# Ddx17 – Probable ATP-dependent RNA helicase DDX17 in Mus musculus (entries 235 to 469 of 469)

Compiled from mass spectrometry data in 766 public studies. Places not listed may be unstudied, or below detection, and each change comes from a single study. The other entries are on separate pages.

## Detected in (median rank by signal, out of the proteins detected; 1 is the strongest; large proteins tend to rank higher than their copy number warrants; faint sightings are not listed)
sciatic nerve | no. 920 of 3900 (2 studies, 650 to 1200)
Hoxb8-derived neutrophils | no. 930 of 3900 (1 study)
visceral adipose tissue | no. 1200 of 6300 (2 studies, 670 to 1800)
frontal cortex | no. 1100 of 5400 (2 studies, 1100 to 1200)
bone marrow-derived dendritic cells (Mus musculus with Murine coronavirus) | no. 790 of 2600 (1 study)
Neuro-2a cells | no. 1100 of 5200 (4 studies, 68 to 1500)
colon enterocytes | no. 610 of 1500 (1 study)
ileum | no. 980 of 3800 (2 studies, 910 to 1100)
synovial fluid cells | no. 900 of 3100 (1 study)
C2C12 myotubes | no. 970 of 3700 (4 studies, 640 to 1900)
8-cell embryo | no. 1000 of 3900 (2 studies, 820 to 1200)
ventral tegmental area | no. 920 of 3200 (1 study)
intestinal crypts | no. 1000 of 3800 (2 studies, 780 to 1200)
3T3-L1 adipocytes | no. 890 of 3000 (1 study)
cerebral cortex | no. 1100 of 4500 (15 studies, middle half 1000 to 1400)
primary hepatocytes | no. 1200 of 4900 (2 studies, 530 to 1800)
bone marrow-derived dendritic cells | no. 890 of 2900 (2 studies, 880 to 910)
kidney cortex | no. 700 of 1800 (1 study)
small intestine epithelium | no. 1100 of 4200 (2 studies, 690 to 1500)
striatum | no. 1300 of 5700 (7 studies, 580 to 1800)
cochlea | no. 600 of 1300 (1 study)
bone marrow stromal cells | no. 480 of 800 (1 study)
skin | no. 870 of 2600 (4 studies, 430 to 1300)
corpus callosum | no. 1200 of 5100 (2 studies, 610 to 1800)
cortex | no. 990 of 3400 (2 studies, 840 to 1100)
cecum | no. 1100 of 4200 (1 study)
kidney | no. 1200 of 5200 (22 studies, middle half 840 to 1800)
blood myeloid cells | no. 1400 of 6000 (1 study)
colon | no. 1000 of 3300 (12 studies, middle half 810 to 1200)
calvarial osteoblasts | no. 1300 of 4800 (1 study)
brain | no. 1200 of 4400 (42 studies, middle half 990 to 1600)
adipose tissue | no. 1500 of 6500 (1 study)
Pfa1 cells | no. 1200 of 4100 (1 study)
quadriceps muscle | no. 1300 of 4700 (2 studies, 400 to 2100)
late 2-cell embryo | no. 1400 of 5200 (2 studies, 1200 to 1500)
oocytes | no. 1100 of 3600 (3 studies, 740 to 1300)
gastrocnemius muscle | no. 1200 of 4100 (3 studies, 390 to 1500)
suprachiasmatic nucleus | no. 750 of 1500 (1 study)
Hepa 1-6 cells | no. 1500 of 6100 (2 studies, 1000 to 2000)
subcutaneous adipose tissue | no. 1500 of 6200 (2 studies, 860 to 2200)
hippocampus | no. 1300 of 4300 (39 studies, middle half 850 to 1600)
mast cells | no. 1600 of 6600 (1 study)
heart left ventricle | no. 1300 of 4200 (3 studies, 820 to 1700)
skeletal muscle | no. 1200 of 3700 (8 studies, middle half 1000 to 1600)
renal proximal tubule cells | no. 900 of 2000 (1 study)
reticulocytes | no. 1000 of 2500 (1 study)
brainstem | no. 1400 of 5000 (2 studies, 920 to 1900)
Hoxb8-derived macrophages | no. 1300 of 4300 (1 study)
kidney (Mus musculus with Mouse kidney parvovirus) | no. 940 of 2100 (1 study)
bone marrow-derived macrophages (Mus musculus with Mycobacterium avium) | no. 960 of 2100 (1 study)
liver | no. 1400 of 4800 (76 studies, middle half 990 to 1800)
dentate gyrus | no. 1400 of 4700 (1 study)
hypothalamus | no. 1200 of 3600 (8 studies, middle half 930 to 1500)
MPC3 cells | no. 1100 of 2500 (1 study)
epididymal white adipose tissue | no. 1400 of 4600 (4 studies, 1200 to 1900)
heart | no. 1400 of 4200 (23 studies, middle half 1200 to 1700)
brown adipose tissue | no. 1400 of 4500 (6 studies, 850 to 2000)
late 1-cell embryo | no. 1600 of 5200 (2 studies, 1200 to 1900)
cultured hippocampal neurons | no. 1400 of 4400 (1 study)
cardiomyocytes | no. 1700 of 5800 (2 studies)
GT1-7 cells | no. 1300 of 3700 (1 study)
muscle | no. 1300 of 3500 (2 studies, 1200 to 1500)
nucleus pulposus | no. 1500 of 4300 (1 study)
spinal cord | no. 1300 of 3300 (5 studies, 960 to 2000)
right atrium | no. 1700 of 5500 (2 studies, 1700 to 1800)
MII oocytes | no. 1700 of 5200 (2 studies, 1600 to 1800)
prostate | no. 1300 of 3100 (2 studies, 1100 to 1500)
Pfa1 embryonic fibroblasts | no. 1000 of 1900 (1 study)
cortico-hippocampal neurons | no. 1500 of 3800 (1 study)
left atrium | no. 1700 of 5300 (2 studies, 1600 to 1900)
subcutaneous white adipose tissue | no. 1900 of 5900 (2 studies, 800 to 3000)
intestine | no. 2000 of 6000 (4 studies, 1100 to 2500)
gonadal white adipocytes | no. 2200 of 7600 (1 study)
tendon | no. 1400 of 3000 (2 studies, 710 to 2100)
colonic mucus | no. 1000 of 1500 (1 study)
C2C12 myoblasts | no. 1200 of 1700 (1 study)
motor cortex | no. 1300 of 2100 (1 study)
right ventricle | no. 2000 of 4900 (3 studies, 1900 to 2400)
hippocampal slice culture | no. 1200 of 1800 (1 study)
left ventricle | no. 2000 of 4800 (5 studies, 1200 to 2800)
soleus muscle | no. 2000 of 4800 (3 studies, 990 to 2300)
tibialis anterior muscle | no. 1600 of 3000 (1 study)
medial prefrontal cortex | no. 1500 of 2400 (1 study)
full-grown oocytes | no. 2000 of 4200 (1 study)
circle of Willis | no. 1900 of 4000 (1 study)
superior mesenteric artery | no. 1600 of 2400 (1 study)
nucleus accumbens | no. 2500 of 5400 (1 study)
muscle-tendon junction | no. 2000 of 3400 (1 study)
sperm | no. 2800 of 4600 (2 studies, 2400 to 3300)

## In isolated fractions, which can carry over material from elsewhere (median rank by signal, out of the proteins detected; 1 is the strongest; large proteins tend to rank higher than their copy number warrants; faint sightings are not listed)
brain, pericentric heterochromatin | no. 42 of 2800 (1 study)
liver, pericentric heterochromatin | no. 44 of 2100 (1 study)
early differentiated embryonic stem cells, chromatin | no. 63 of 4200 (1 study)
iKras PDAC cells, RNA-bound proteins (OOPS interface) | no. 56 of 2200 (1 study)
brain, nucleus | no. 50 of 1600 (2 studies, 18 to 81)
forebrain excitatory neurons, nucleus | no. 58 of 2100 (1 study)
bone marrow, membranes | no. 130 of 8500 (1 study)
liver, nucleus | no. 77 of 2800 (1 study)
pancreas, extracellular matrix-enriched fraction | no. 52 of 1200 (1 study)
epiblast stem cells, chromatin | no. 110 of 4000 (1 study)
embryonic stem cells, chromatin | no. 110 of 3400 (6 studies, 74 to 500)
bone marrow, cytoplasm | no. 170 of 7300 (1 study)
pluripotent stem cells, chromatin | no. 150 of 5600 (1 study)
leptotene/zygotene spermatocytes, chromatin | no. 95 of 1700 (1 study)
RAW264.7 cells, phagosomes | no. 120 of 2800 (1 study)
pachytene/diplotene/diakinesis spermatocytes, chromatin | no. 110 of 2000 (1 study)
embryonic stem cells, nuclear extract | no. 150 of 3200 (2 studies, 86 to 210)
embryonic fibroblasts, chromatin gradient fraction 2 | no. 140 of 1900 (1 study)
retina outer nuclear layer, outer nuclear layer | no. 210 of 3200 (1 study)
liver, extracellular matrix | no. 210 of 2800 (1 study)
embryonic fibroblasts, chromatin gradient fraction 4 | no. 190 of 1900 (1 study)
pancreas, soluble fraction | no. 290 of 4000 (1 study)
testis, 80S ribosomes | no. 160 of 1300 (1 study)
bone marrow-derived macrophages, phagosomes | no. 210 of 2100 (1 study)
J774 macrophages, light membranes | no. 260 of 3100 (1 study)
Engelbreth-Holm-Swarm sarcoma, extracellular matrix | no. 220 of 1600 (1 study)
embryonic fibroblasts, chromatin gradient fraction 3 | no. 170 of 990 (1 study)
embryonic stem cells, nucleus | no. 360 of 4200 (3 studies, 320 to 460)
retina, membranes | no. 290 of 2600 (2 studies, 250 to 330)
iKras PDAC cells, OOPS organic phase | no. 310 of 2600 (1 study)
brain microvessels, microvascular fragments | no. 590 of 9100 (1 study)
C2C12 cells, nucleus | no. 480 of 5800 (1 study)
mesothelial cells, membranes | no. 560 of 6000 (1 study)
macrophages, ribosomes | no. 290 of 1400 (1 study)
MH-S cells, extracellular vesicles | no. 520 of 4300 (1 study)
brown adipose tissue, mitochondria | no. 550 of 4300 (1 study)
induced regulatory T cells, cell surface | no. 410 of 2400 (1 study)
frontal cortex, synaptosomes | no. 500 of 3000 (1 study)
stem cells, chromatin | no. 610 of 4300 (1 study)
liver, post-nuclear supernatant | no. 580 of 3800 (1 study)
lung, nuclear extract | no. 910 of 7400 (1 study)
embryonic stem cells, cytosol | no. 630 of 3300 (1 study)
cerebellum, synaptic membranes | no. 610 of 3000 (1 study)
liver, nuclear extract | no. 910 of 6500 (1 study)
small intestinal epithelial cells, membranes | no. 920 of 6400 (1 study)
cortical neuron soma, soma | no. 880 of 5800 (1 study)
hepatic stellate cells, membranes | no. 730 of 3900 (1 study)
C2C12 cells, cytoplasm | no. 980 of 6900 (1 study)
small intestinal epithelial cells, cytosol | no. 840 of 4900 (1 study)
bone marrow-derived dendritic cells, phagosomes | no. 580 of 2300 (1 study)
kidney, nuclear extract | no. 1100 of 7200 (1 study)
8661 pancreatic cancer cells, culture medium | no. 660 of 2600 (1 study)
retina photoreceptor segments, photoreceptor segments | no. 730 of 3000 (1 study)
spinal cord, insoluble fraction | no. 820 of 3800 (1 study)
SCLC cells, extracellular vesicles | no. 660 of 2300 (1 study)
GT1-7 cells, mitochondria | no. 810 of 3400 (1 study)
embryonic stem cells, mitotic chromosomes | no. 790 of 3100 (1 study)
hippocampus, synaptic membranes | no. 860 of 2900 (1 study)
mesothelial cells, cytosol | no. 1100 of 4200 (1 study)
cancer-associated fibroblasts, culture medium | no. 1000 of 3400 (1 study)
heart left ventricle, soluble fraction | no. 1100 of 3800 (1 study)
brain and spinal cord, myelin | no. 1200 of 4400 (1 study)
heart, membranes | no. 1300 of 4900 (1 study)
bone marrow neutrophils, neutrophil extracellular traps | no. 1400 of 4600 (1 study)
cerebral cortex, synaptoneurosomes | no. 2400 of 8600 (1 study)

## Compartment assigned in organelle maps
nucleus | liver, RAW264.7 cells
nucleus, non-chromatin | E14TG2a cells

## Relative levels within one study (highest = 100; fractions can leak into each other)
blastocyst 100, morula 21
thymus 100, spleen 67, lung 4
blastocyst 100, morula 56, 8-cell embryo 32, 4-cell embryo 17, down to late 1-cell embryo 11
microglia 100, cultured microglia 28, BV-2 cells 23
bone marrow 100, lung 81, spleen 79, large intestine 76, down to skeletal muscle 26
fractions of neural stem cells: nucleus 100, whole 25, cytosol 25
cerebellum 100, olfactory bulb 85, tectum 60, frontal cortex 59, down to striatum 49
fractions of 4T1 cells: large extracellular vesicles 100, small extracellular vesicles 86, 2800 g pellet 73, blebbisomes 40, down to motile vesicles 7

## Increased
8-cell embryo vs 4-cell embryo [mouse oocytes and preimplantation embryos]: 1.8x (n=3)
trametinib plus nintedanib (3 days) vs untreated [secreted proteins in concentrated culture supernatant of mouse 9091 pancreatic cancer cells]: 3.7x (n=3)
trametinib plus nintedanib (7 days) vs untreated [secreted proteins in concentrated culture supernatant of mouse 9091 pancreatic cancer cells]: 3.9x (n=3)
angiotensin II infusion vs saline [aorta segments of adult male Ldlr-/- mice]: 1.8x (n=48)
quizartinib (24 h) vs untreated [mouse Ba/F3 cells expressing FLT3-ITD with the insertion in the juxtamembrane domain]: 1.6x (n=4)
midostaurin (100 nM, 24 h) vs untreated [subcellular fractions of mouse Ba/F3 cells expressing FLT3-ITD in the juxtamembrane domain]: 2x (n=3)
blastocyst vs full-grown oocyte [blastocysts from C57BL/6J female x PWK/PhJ male mice, cultured in vitro from 8-cell embryos vs full-grown oocytes of C57BL/6J female mice]: quantified only in Blastocyst (n=2)
PGN4.9 nanoadjuvant vs no nanoadjuvant, in IL-4-polarised macrophages [bone marrow-derived macrophages from C57BL/6 mice differentiated in culture with M-CSF]: 2x (n=3)
neonatal vs normal-hearing adult [cochleae of male BALB/c mice vs cochleae of adult male BALB/c mice]: 2.1x (n=3)
2i + LIF medium vs serum + LIF medium [chromatin purified by SPACE from 46C mouse embryonic stem cells]: 1.9x (n=2)
4 weeks high-fat diet then 4 weeks chow vs 8 weeks regular chow [epididymal visceral white adipose tissue of mice]: 1.8x (n=5)
unilateral ureteral obstruction vs sham operation [kidney of adult mice]: 7.7x (n=5)
Pkd1nl/nl vs wild type [extracted fraction of kidneys from mice]: 2.8x (n=4)
MYC-driven hepatocellular carcinoma (MYC on) vs normal liver (MYC off) [liver of LAP-tTA/tetO-MYC mice]: 4.5x (n=9)
4F mini-oocytes (day 21) vs in vivo fully grown oocytes [oocyte-like cells (mini-oocytes) induced in culture from mouse embryonic stem cells vs fully grown oocytes collected from ovaries of mice]: 4.6x (n=3)
8F mini-oocytes (day 21) vs in vivo fully grown oocytes [oocyte-like cells (mini-oocytes) induced in culture from mouse embryonic stem cells vs fully grown oocytes collected from ovaries of mice]: 3.6x (n=3)
morula vs 8-cell embryo [mouse oocytes and preimplantation embryos]: 1.6x (n=3)
24 h 2D culture of primary hepatocytes vs whole liver [primary hepatocytes isolated from liver of adult male C57BL/6NTac mice and 2D-cultured vs liver of adult male C57BL/6NTac mice]: 2.6x (n=8)
LPS (24 h) vs untreated [serum-free culture medium (secretome) of mouse RAW 264.7 macrophage cells]: 4.1x (n=3)
exercise training vs sedentary [triceps muscle of mice]: 1.6x (n=5)

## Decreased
LPS + IL-4 stimulation vs naive [primary B cells from mouse lymph nodes, activated in culture]: 1.8x (n=3)
anti-CD40 + IL-4 (40 h) vs naive [B cells purified from lymph nodes of adult C57BL/6 mice]: 1.5x (n=3)
anti-IgM + IL-4 (40 h) vs naive [B cells purified from lymph nodes of adult C57BL/6 mice]: 1.5x (n=3)
Compound 27 Elovl1 inhibitor (7 days) vs vehicle [membrane fraction of bone marrow cells from INR leukemic mice co-cultured with bone marrow endothelial cells]: 2x (n=3)
4 weeks vs 1 week of age [brain of C57BL/6J mice]: 1.5x (n=9)
12 weeks high-fat diet vs chow diet, in wild type [brown adipose tissue of mice]: 1.3x (n=4)
CD3/CD28 stimulation for 48 h vs not stimulated, Foxk1 knockout [CD8+ T cells from wild-type mice]: 2.8x (n=4)
72 h of epiblast-like cell induction vs untreated [mouse embryonic stem cells (E14TG2a) differentiated towards epiblast-like cells]: 1.5x (n=4)
2iL to serum/LIF for 3 days vs 2iL [mouse E14Tg2a embryonic stem cells]: 1.6x (n=3)
2iL to serum/LIF for 7 days vs 2iL [mouse E14Tg2a embryonic stem cells]: 1.7x (n=3)
epiblast-like cells (48 h differentiation) vs naive embryonic stem cells, both wild type [epiblast-like cells differentiated for 48 h from mouse J1 embryonic stem cells vs naive mouse J1 embryonic stem cells cultured in 2i/LIF]: 1.5x (n=3)
high-fat diet-induced obesity vs chow-fed control [inguinal white adipose tissue of adult male C57BL/6J mice]: 1.7x (n=5)
differentiated enterocyte-like state (Wnt inhibition with IWP-2) vs crypt-like state (Wnt stimulation with CHIR99021) [mini-gut organoids grown from mouse Lgr5+ intestinal stem cells in Matrigel]: 1.6x (n=3)
differentiated (Wnt inhibition, IWP-2) vs crypt-like (Wnt stimulation, CHIR99021) [mini-gut organoids grown in Matrigel from mouse Lgr5+ intestinal stem cells]: 1.6x (n=3)
4 weeks vs 1 week of age [kidney of C57BL/6J mice]: 2.2x (n=10)
24 h activation with anti-CD3/CD28 vs resting, young mice [naive CD4+ T cells purified from spleens of mice]: 1.6x (n=3)
valinomycin with oleic acid vs valinomycin alone [mouse NIH-3T3 fibroblasts]: 1.6x (n=3)
postnatal day 5 vs day 2 [oocytes isolated from mouse ovaries]: 2.5x (n=6)
postnatal day 10 vs day 5 [oocytes isolated from mouse ovaries]: 3.1x (n=6)
postnatal day 15 vs day 10 [oocytes isolated from mouse ovaries]: 1.9x (n=6)
beta-cell Vps41 knockout vs floxed control [pancreatic islets of female mice]: 1.6x (n=3)

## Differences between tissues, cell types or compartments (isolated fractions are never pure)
MoVes vs small EVs [extracellular vesicles from mouse 4T1 breast cancer cells]: 10x lower (n=3)
MoVes vs large EVs [extracellular vesicles from mouse 4T1 breast cancer cells]: 16x lower (n=3)
isolated brain endothelial cells vs full brain tissue [Mus musculus]: 2.4x higher (n=4)
cerebellum vs frontal cortex [Mus musculus]: 1.7x higher (n=8)
GFP-positive interneurons vs GFP-negative cells, both sham [Mus musculus]: 1.6x higher (n=6)
dentate gyrus granule cells vs CA pyramidal cells [Mus musculus]: 1.7x higher (n=2)
villi vs crypts, both pair-fed [Mus musculus]: 1.9x lower (n=7)
liver vs brain [Mus musculus]: 1.4x lower (n=2)
nucleus vs whole cell input [mouse neural stem cells]: 4x higher (n=4)
nucleus vs cytosol [mouse neural stem cells]: 3.9x higher (n=4)
podocytes vs endothelial cells [Mus musculus]: 1.6x lower (n=5)
outer nuclear layer vs photoreceptor segments, in control mice [Mus musculus]: 4.3x higher (n=6)
TIS vs parental cell lysate [Mus musculus T-cell blasts]: 20x lower (n=3)
exosomes vs parental cell lysate [Mus musculus T-cell blasts]: 3.7x lower (n=3)
TIS vs parental cell lysate [Mus musculus T-cell blasts]: 4.6x lower (n=3)

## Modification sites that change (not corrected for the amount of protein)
S492 phosphorylation (Q501J6): insulin (100 nM, 10 min) vs no insulin, in control cells [mouse 3T3-L1 adipocytes differentiated in culture]: quantified only in control insulin (n=6)
S492 phosphorylation (Q501J6): insulin (100 nM, 10 min) vs no insulin, in dexamethasone-treated cells [mouse 3T3-L1 adipocytes differentiated in culture]: quantified only in dex insulin (n=4)
S492 phosphorylation (Q501J6): dexamethasone vs untreated, both insulin-stimulated [mouse 3T3-L1 adipocytes differentiated in culture]: 2.5x higher (n=4)
S492 phosphorylation (Q501J6): EPO vs untreated, wild-type JAK2 [mouse Ba/F3 pro-B cells expressing JAK2]: 8x higher (n=4)
S492 phosphorylation (Q501J6): ruxolitinib and EPO vs EPO alone, wild-type JAK2 [mouse Ba/F3 pro-B cells expressing JAK2]: 8.7x lower (n=4)
S520 phosphorylation (Q501J6): insulin (100 nM, 10 min) vs no insulin, in control cells [mouse 3T3-L1 adipocytes differentiated in culture]: 4.5x higher (n=6)
S520 phosphorylation (Q501J6): insulin (100 nM, 10 min) vs no insulin, in MPQ-treated cells [mouse 3T3-L1 adipocytes differentiated in culture]: 6.1x higher (n=4)
S520 phosphorylation (Q501J6): insulin (100 nM, 10 min) vs no insulin, in antimycin A-treated cells [mouse 3T3-L1 adipocytes differentiated in culture]: 5.7x higher (n=4)
S520 phosphorylation (Q501J6): chronic insulin vs untreated, both insulin-stimulated [mouse 3T3-L1 adipocytes differentiated in culture]: 3.1x lower (n=4)
S520 phosphorylation (Q501J6): JAK2 V617F vs wild-type JAK2, both untreated [mouse Ba/F3 pro-B cells expressing JAK2]: 5.4x lower (n=4)
S520 phosphorylation (Q501J6): 1-NM-PP1 vs DMSO pretreatment, both with 4OHT induction [Erk1-knockout, Erk2-null mouse embryonic stem cells expressing analogue-sensitive Erk2 Q103A and inducible cRAF-ErT2]: 2.8x lower (n=3)
S520 phosphorylation (Q501J6): pilocarpine-induced status epilepticus vs mock treatment, both 4 h after, diazepam given to both [hippocampus of adult male C57BL/6N mice]: 2x higher (n=4)
S520 phosphorylation (Q501J6): norepinephrine (30 min) vs untreated [isolated pancreatic islets of mice]: 1.6x lower (n=3)